Compounds identified in primate gall bladder extracts

Gall bladders from primates were extracted with methanol and profiled by reversed-phase liquid chromatography with tandem mass spectrometry. Compounds were named by matching fragment spectra to reference libraries. Bile stored in the gall bladder contains bile acids made from cholesterol in the liver, conjugated with glycine or taurine, together with phospholipids and their breakdown products.

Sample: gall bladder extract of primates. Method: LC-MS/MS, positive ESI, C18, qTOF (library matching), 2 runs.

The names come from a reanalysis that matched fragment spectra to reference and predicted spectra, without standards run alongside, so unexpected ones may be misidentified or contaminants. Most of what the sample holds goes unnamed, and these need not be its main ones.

compound	runs seen in
Taurolithocholic acid	2/2
12-Ketolithocholic acid	1/2
Glycerophosphocholine	1/2
Glycocholic acid	1/2
Phenylalanine	1/2
Serine cholic acid conjugate	1/2
Tyrosine	1/2

Both a glycine conjugate (glycocholic acid) and a taurine conjugate (taurolithocholic acid) appear, consistent with primates using both amino acids for conjugation. 12-Ketolithocholic acid comes from bacterial modification of bile acids in the gut, and the serine conjugate of cholic acid belongs to a class of amino-acid conjugates attributed to gut bacteria; both reach bile through enterohepatic circulation. Glycerophosphocholine fits the phosphatidylcholine secreted into bile.